Bile acid composition of human duodenal contents

Duodenal contents were collected from human subjects within a study of fecal microbiota transplantation for recurrent Clostridioides difficile infection, and targeted bile acids were measured. The duodenum receives bile from the liver and gallbladder. Most bile acids there are still conjugated to glycine or taurine, because bacterial deconjugation and conversion to secondary bile acids happen mainly further down the gut.

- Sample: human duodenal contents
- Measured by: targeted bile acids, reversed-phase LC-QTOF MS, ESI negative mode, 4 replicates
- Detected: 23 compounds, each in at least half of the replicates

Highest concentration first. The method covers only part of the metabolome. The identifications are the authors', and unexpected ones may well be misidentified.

- Glycochenodeoxycholic acid
- Glycocholic acid
- Glycodeoxycholic acid
- Taurocholic acid
- Taurochenodeoxycholic acid
- Taurodeoxycholic acid
- Isolithocholic acid
- Lithocholic acid
- Glycoursodeoxycholic acid
- Glycohyocholic acid
- Tauro-beta-muricholic acid
- Tauroursodeoxycholic acid or Taurohyodeoxycholic acid
- Deoxycholic acid
- Cholic acid
- Tauro-alpha-muricholic acid — found in 3 of 4
- 3alpha,7alpha,12alpha-Trihydroxycholestanoic acid — found in 3 of 4
- Taurolithocholic acid
- Ursodeoxycholic acid — found in 3 of 4
- Hyodeoxycholic acid
- Omega-muricholic acid — found in 3 of 4
- Hyocholic acid
- alpha-Muricholic acid — found in 2 of 4
- Chenodeoxycholic acid — found in 2 of 4

Glycine conjugates (glycochenodeoxycholic, glycocholic and glycodeoxycholic acid) rank above the corresponding taurine conjugates, as is usual in human bile. Unconjugated bile acids are minor; free chenodeoxycholic acid has the lowest share of those measured.